== Dmel\CG10472 – RE65433p in Drosophila melanogaster ==

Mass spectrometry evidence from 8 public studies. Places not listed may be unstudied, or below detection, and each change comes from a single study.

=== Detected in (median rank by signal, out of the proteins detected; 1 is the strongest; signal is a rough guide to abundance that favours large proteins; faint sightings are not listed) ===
- midgut  #790 of 1400 (3 studies, 270 to 1200)
- whole body  #1400 of 4300 (2 studies, 1000 to 1800)
- larva  #1800 of 5100 (2 studies, 790 to 2900)
- prepupa  #3400 of 6900 (1 study)

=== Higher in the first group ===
- Lsp2 knockdown vs control [Drosophila melanogaster prepupae]: 1.6-fold (n=6)

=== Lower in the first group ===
- P. entomophila infection (6 h) vs uninfected [dissected guts of adult male Drosophila melanogaster]: 6.4-fold (n=5)
- P. entomophila infection (16 h) vs uninfected [dissected guts of adult male Drosophila melanogaster]: 29-fold (n=5)
- P. entomophila infection (16 h) vs uninfected [dissected guts of adult female Drosophila melanogaster]: 20-fold (n=5)
- 0 h RPF vs -4 h RPF [midguts of w1118 Drosophila melanogaster animals]: 1.7-fold (n=4)